Title: LDBPK_321780 – Uncharacterized protein in Leishmania donovani

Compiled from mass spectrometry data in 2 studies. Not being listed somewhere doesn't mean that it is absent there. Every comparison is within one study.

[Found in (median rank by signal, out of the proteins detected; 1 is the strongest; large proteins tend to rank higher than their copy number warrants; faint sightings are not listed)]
axenic amastigotes; rank 1500 of 2500 (1 study)

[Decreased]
24 h putrescine starvation vs putrescine-supplemented 0 h [Leishmania donovani ornithine decarboxylase deletion (del-odc) promastigotes]: 1.6x (n=3)
48 h putrescine starvation vs putrescine-supplemented 0 h [Leishmania donovani ornithine decarboxylase deletion (del-odc) promastigotes]: 2.3x (n=3)
48 h spermidine starvation vs spermidine-supplemented 0 h [Leishmania donovani spermidine synthase deletion (del-spdsyn) promastigotes]: 1.3x (n=3)